**PCDH19 – Protocadherin-19, Homo sapiens**

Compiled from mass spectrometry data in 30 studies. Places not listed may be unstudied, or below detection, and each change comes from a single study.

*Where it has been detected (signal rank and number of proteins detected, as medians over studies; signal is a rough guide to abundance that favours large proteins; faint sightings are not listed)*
urine  #1000 of 1700 (2 studies)
prefrontal cortex  #3500 of 8500 (1 study)
CA1 region of hippocampus  #3100 of 5300 (1 study)
cerebral cortex  #3300 of 5500 (1 study)
temporal cortex  #3300 of 5300 (1 study)
hippocampus  #3400 of 5000 (2 studies, 3100 to 3600)
cerebral organoids  #4700 of 7800 (1 study)
induced neurons  #5000 of 7800 (2 studies, 3200 to 6800)
iPSC-derived dopaminergic neurons  #5500 of 8800 (1 study)

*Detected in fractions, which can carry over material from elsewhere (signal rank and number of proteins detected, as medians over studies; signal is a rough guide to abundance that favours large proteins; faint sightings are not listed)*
HEK293T cells, extracellular vesicles  #540 of 3400 (2 studies, 180 to 890)
angular gyrus, sarkosyl-insoluble fraction  #2000 of 7500 (1 study)

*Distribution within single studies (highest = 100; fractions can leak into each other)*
HCC1143 cells 100, HCC38 cells 18, BT-20 cells 13, SUM149PT cells 12, down to MCF7 cells 9

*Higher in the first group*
10-week cortical organoids differentiated from human induced pluripotent stem cells vs human induced pluripotent stem cells (UCLiOO017-A-1 line); cortical organoids (IDMA medium) vs undifferentiated iPSCs: quantified only in IDMA organoid (n=3)
embryoid bodies differentiated from human H9 embryonic stem cells vs human H9 embryonic stem cells; embryoid body differentiation vs undifferentiated stem cells: 2.7x (n=3)
patient-derived GNS166 glioma stem cells cultured as adherent neural stem cell cultures; 5 µM FRB44 vs untreated: 3x (n=4)
patient-derived GNS166 glioma stem cells cultured as adherent neural stem cell cultures; 5 µM FRB56 vs untreated: 3.3x (n=4)
H9 human embryonic stem cells differentiating into induced neurons by NGN2 induction; day 4 vs day 0 of neuronal differentiation: 1.7x (n=2)
H9 human embryonic stem cells differentiating into induced neurons by NGN2 induction; day 6 vs day 0 of neuronal differentiation: 3.2x (n=2)
H9 human embryonic stem cells differentiating into induced neurons by NGN2 induction; day 8 vs day 0 of neuronal differentiation: 4.8x (n=2)
H9 human embryonic stem cells differentiating into induced neurons by NGN2 induction; day 10 vs day 0 of neuronal differentiation: 10x (n=2)
H9 human embryonic stem cells differentiating into induced neurons by NGN2 induction; day 12 vs day 0 of neuronal differentiation: 16x (n=2)
human KOLF2.1J iPSCs differentiated into neurons in culture; day 10 of neuronal differentiation vs undifferentiated iPSCs: quantified only in day 10 (n=5)
human KOLF2.1J iPSCs differentiated into neurons in culture; day 14 of neuronal differentiation vs undifferentiated iPSCs: quantified only in day 14 (n=5)
human KOLF2.1J iPSCs differentiated into neurons in culture; day 21 of neuronal differentiation vs undifferentiated iPSCs: quantified only in day 21 (n=5)
early-stage non-small cell lung cancer tumours; squamous cell carcinoma vs adenocarcinoma: 3.1x (n=32)
intact dorsal forebrain-enriched telencephalic organoids grown from human H9 embryonic stem cells; day 90 vs day 60: 1.3x (n=3)

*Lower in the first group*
adrenal gland tissue from children; adrenocortical tumour vs normal adrenal tissue: 1.7x (n=32)
conditioned medium of human DiFi colorectal cancer cells; 3D bioreactor vs 2D plate culture, supermeres: quantified only in Supermere 2D (n=3)
laser-microdissected grey matter of temporal cortex from human post-mortem brain; semantic dementia vs non-demented controls: 1.8x (n=22)
urine of people in living kidney transplantation; recipients 4 weeks after transplantation vs donors before transplantation: 2.4x (n=23)

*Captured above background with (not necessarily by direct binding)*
anti-FLAG pull-downs from human 293FT cells; FLAG-SPSB1 pull-down vs empty vector pull-down: quantified only in SPSB1 bait (n=4)
streptavidin pull-downs from human Flp-In T-REx HEK293 cells expressing BirA* fusion proteins, treated with tetracycline and biotin; EPHB6-BirA*-FLAG pull-down vs YFP-BirA*-FLAG control: quantified only in EPHB6 bait (n=3)
streptavidin pull-downs from human HEK293 T-REx cells expressing BirA*-FLAG fusions, induced with tetracycline and treated with biotin; EPHA2-BirA*-FLAG BioID vs YFP-BirA*-FLAG control: quantified only in EPHA2 BioID (n=3)

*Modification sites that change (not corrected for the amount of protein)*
K1141 acetylation (Q8TAB3): human HAP1 cells; MS-275 (3 µM, 24 h) vs untreated: 2.5x higher (n=3)
K1141 acetylation (Q8TAB3): human HAP1 cells; HDAC3 knockout with catalytically inactive HDAC3 vs wild type: 2.8x higher (n=3)
S1137 phosphorylation (Q8TAB3): human pluripotent stem cells differentiating into cerebral organoids; 4 days vs 0 min of differentiation: 1.6x higher (n=4)
S1137 phosphorylation (Q8TAB3): human pluripotent stem cells differentiating into cerebral organoids; 8 days vs 0 min of differentiation: 3.7x higher (n=4)